== dct-16 DAF-16/FOXO Controlled, germline Tumor affecting, Caenorhabditis elegans [Q9XX57] ==

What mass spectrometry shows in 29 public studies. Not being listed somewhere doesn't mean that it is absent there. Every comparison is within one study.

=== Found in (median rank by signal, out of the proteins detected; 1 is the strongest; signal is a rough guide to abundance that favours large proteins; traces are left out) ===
gonad — #30 of 2500 (1 study)
intestine — #42 of 2100 (1 study)
whole organism — #78 of 4100 (6 studies, 28 to 370)
whole animal — #100 of 4300 (3 studies, 65 to 120)
whole body — #76 of 1500 (6 studies, 10 to 1100)
L4 larva — #85 of 1700 (1 study)
adult worm — #120 of 2100 (1 study)
young adult — #97 of 1100 (3 studies, 52 to 260)
larva — #280 of 3300 (1 study)
dauer larva — #380 of 3100 (1 study)
germline — #300 of 720 (1 study)
whole worm — #570 of 1400 (1 study)

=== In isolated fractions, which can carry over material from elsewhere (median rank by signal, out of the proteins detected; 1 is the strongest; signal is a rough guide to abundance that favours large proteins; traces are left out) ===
whole-animal lysate, soluble fraction — #220 of 4000 (1 study)
whole animal, polysomes — #410 of 2900 (1 study)

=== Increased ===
adult day 5 vs adult day 1 — single whole adult Caenorhabditis elegans worms — 1.7x (n=11)
daf-2(e1370) vs wild type, both at day 15 of adulthood — whole adult C. elegans worms — 3.2x (n=4)

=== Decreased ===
adult day 10 vs adult day 1 — single whole adult Caenorhabditis elegans worms — 1.7x (n=10)
adult day 10 vs adult day 5 — single whole adult Caenorhabditis elegans worms — 3.3x (n=10)
mobility class C vs mobility class A — single whole aged Caenorhabditis elegans worms — 1.9x (n=10)
mobility class C vs mobility class B — single whole aged Caenorhabditis elegans worms — 1.6x (n=10)
UV-B (60 mJ/cm2, 6 h) vs mock treatment — whole L1 larvae of Caenorhabditis elegans (wild type N2) — 2.6x (n=5)
UV-B (60 mJ/cm2, 6 h) vs mock treatment — whole L1 larvae of Caenorhabditis elegans lin-52(n771) mutants — 2.5x (n=5)
ufd-3 mutant vs wild type — whole Caenorhabditis elegans worms — 1.6x (n=3)
day 15 vs day 1 of adulthood, wild type — whole adult C. elegans worms — 5.2x (n=4)
tif-1A RNAi vs control RNAi at adult day 12 — whole adult Caenorhabditis elegans worms fed E. coli HT115 — 2.2x (n=5)
ncl-1 RNAi vs control RNAi at adult day 12 — whole adult Caenorhabditis elegans worms fed E. coli HT115 — 1.5x (n=5)
adult day 12 vs adult day 2, both control RNAi — whole adult Caenorhabditis elegans worms fed E. coli HT115 — 2.6x (n=5)
vhl-1(ok161) mutant vs wild type — young adult Caenorhabditis elegans worms — 2x (n=3)
rpn-6 RNAi vs empty vector RNAi — whole day 5 adult Caenorhabditis elegans worms — 1.8x (n=3)
200 µg/mL silica nanoparticles vs water mock control — whole 4-day-old adult Caenorhabditis elegans EG1285 unc-47p::GFP GABAergic reporter worms — 2.9x (n=6)

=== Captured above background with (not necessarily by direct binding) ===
MSTR-1::TurboID pull-down vs wild-type N2 (no TurboID) — streptavidin pull-downs from L4-stage Caenorhabditis elegans worms grown on OP50 with biotin at 25 C — quantified only in MSTR-1 TurboID (n=3)